Title: 3-Hydroxyisobutyric acid

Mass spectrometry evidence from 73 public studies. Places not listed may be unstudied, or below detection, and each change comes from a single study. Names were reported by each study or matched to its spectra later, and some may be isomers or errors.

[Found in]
blood plasma (Homo sapiens)  12 studies
blood serum (Homo sapiens)  8 studies
blood serum (Mus musculus)  8 studies
blood plasma (Mus musculus)  6 studies
urine (Homo sapiens)  4 studies
K562 cells (Homo sapiens)  3 studies
lung (Mus musculus)  3 studies
skeletal muscle (Bos taurus)  2 studies
liver (Mus musculus)  2 studies
kidney (Mus musculus)  2 studies
heart (Mus musculus)  2 studies
cerebrospinal fluid (Mus musculus)  2 studies
right ventricle (Rattus norvegicus)  2 studies
edible part (Allium sativum)  1 study
MDCK cells (Canis lupus familiaris)  1 study
edible part (Capsicum annuum)  1 study
embryo (Danio rerio)  1 study
cultured cells (Escherichia coli)  1 study
scalp (Homo sapiens)  1 study
blood serum (Homo sapiens with Plasmodium falciparum)  1 study
liver (Homo sapiens)  1 study
ovarian cancer cells (Homo sapiens)  1 study
BIN-67 cells (Homo sapiens)  1 study
cerebrospinal fluid (Homo sapiens)  1 study
U2OS cells (Homo sapiens)  1 study
HEK293T cells (Homo sapiens)  1 study
edible part (Lactuca sativa)  1 study
cecal contents (Mus musculus)  1 study
cecal contents (Mus musculus with Clostridioides difficile)  1 study
tumor interstitial fluid (Mus musculus)  1 study
blood plasma (Mus musculus with Plasmodium chabaudi)  1 study
spleen (Mus musculus)  1 study
skeletal muscle (tibialis anterior) (Mus musculus)  1 study
skeletal muscle (upper arm) (Mus musculus)  1 study
cecum (Mus musculus with Escherichia coli)  1 study
cecum (Mus musculus)  1 study
heart ventricle (Mus musculus)  1 study
skeletal muscle (Mus musculus)  1 study
subcutaneous adipose tissue (Mus musculus)  1 study
cultured kidney cells (Mus musculus)  1 study
colon mucosa (Mus musculus)  1 study
brain (Mus musculus)  1 study
bronchoalveolar lavage fluid (Mus musculus)  1 study
CD8+ T cells (Mus musculus)  1 study
edible part (Ocimum basilicum)  1 study
edible part (Olea europaea)  1 study
edible part (Prunus persica)  1 study
hippocampus (Rattus norvegicus)  1 study
blood plasma (Rattus norvegicus)  1 study
edible part (Solanum lycopersicum)  1 study
edible part (Spinacia oleracea)  1 study
edible part (Zea mays)  1 study
feces (microbial community with Homo sapiens)  1 study

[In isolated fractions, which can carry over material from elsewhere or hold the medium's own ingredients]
CAR-T cells, culture medium (Homo sapiens)  1 study
culture medium (Mus musculus)  1 study

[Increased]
obesity without neuropathy vs lean controls, in blood plasma of obese adults vs blood plasma of lean adults without neuropathy: 1.6x (n=43)
24 h fasted vs fed, both saline-treated, in serum of adult male mice: 6.9x (n=4)
severe COVID-19 vs SARS-CoV-2 negative, in serum of patients tested for SARS-CoV-2: 3x (n=15)
type 2 diabetes mellitus vs healthy control, in serum of adults: 1.5x (n=100)
bleomycin (1 week) vs saline, in bronchoalveolar lavage fluid of adult male C57BL/6 mice: 1.5x (n=6)
24 h after C. difficile challenge vs before challenge, in cecal content of cefoperazone-treated adult C57BL/6 mice: 2x (n=7)
restraint stress (sampled immediately) vs naive, in colonic mucosa of adult male colonized germ-free C57BL/6J mice: 2.2x (n=7)
restraint stress (sampled 45 min later) vs naive, in colonic mucosa of adult male colonized germ-free C57BL/6J mice: 1.8x (n=7)
5 nM rotenone vs vehicle (DMSO), in whole zebrafish embryos at 48 h post-fertilization: 2.3x (n=3)
40 uM Fasnall vs vehicle (DMSO), in whole zebrafish embryos at 48 h post-fertilization: 1.7x (n=3)
transverse aortic constriction vs sham surgery, both on vehicle, in heart tissue of mice: 6.1x (n=4)
severe hyperglycemia (streptozotocin diabetes, standard insulin) vs non-diabetic control, in kidney cortex of male Sprague Dawley rats: 4.4x (n=12)
moderate hyperglycemia (streptozotocin diabetes, intensive insulin) vs non-diabetic control, in kidney cortex of male Sprague Dawley rats: 1.9x (n=12)
monocrotaline with vehicle vs control, in right ventricular free wall of adult male rats: 2.9x (n=10)
9 Gy irradiation vs not irradiated, both iron-infused, in spleen of mice: 2.1x (n=5)

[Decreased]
embryonic (E14.5) CSF vs adult female CSF, both fresh, in fresh cerebrospinal fluid of CD-1 mice vs fresh cerebrospinal fluid of adult CD-1 mice: 2.7x (n=4)
embryonic (E14.5) CSF vs adult male CSF, both fresh, in fresh cerebrospinal fluid of CD-1 mice vs fresh cerebrospinal fluid of adult CD-1 mice: 2.3x (n=4)
amoxicillin vs vehicle, in luminal contents of the distal small intestine of C57BL/6 mice: 3.8x (n=6)
SLU-PP-915 vs vehicle, both after transverse aortic constriction, in heart tissue of mice: 7.2x (n=5)
SDHB knockout vs wild type, in human HEK293T cells: 2.4x (n=6)
UQCRC1 knockout vs wild type, in human HEK293T cells: 2.2x (n=6)
SC144 vs vehicle, both in monocrotaline rats, in right ventricular free wall of adult male rats: 2.7x (n=10)
metformin treatment vs control, in urine of healthy adult men: 1.5x (n=20)